**helb, DNA helicase B, Danio rerio**

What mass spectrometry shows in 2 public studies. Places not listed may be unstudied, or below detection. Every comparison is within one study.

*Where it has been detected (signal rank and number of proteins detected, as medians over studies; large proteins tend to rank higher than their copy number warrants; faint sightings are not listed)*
* heart ventricle  no. 250 of 440 (1 study)

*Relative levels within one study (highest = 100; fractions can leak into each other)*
* fractions of heart ventricle: half-decellularized extracellular matrix 100, whole 79

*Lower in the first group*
* zebrafish PAC2 embryonic cell line cultured cells | day 14 (stationary phase) vs day 8 (exponential phase) | 1.7x (n=4)
* zebrafish PAC2 embryonic cell line cultured cells | day 28 (late stationary phase) vs day 4 (early exponential phase) | 3x (n=3)
* zebrafish PAC2 embryonic cell line cultured cells | day 18 (early stationary phase) vs day 7 (mid-exponential phase) | 2.3x (n=3)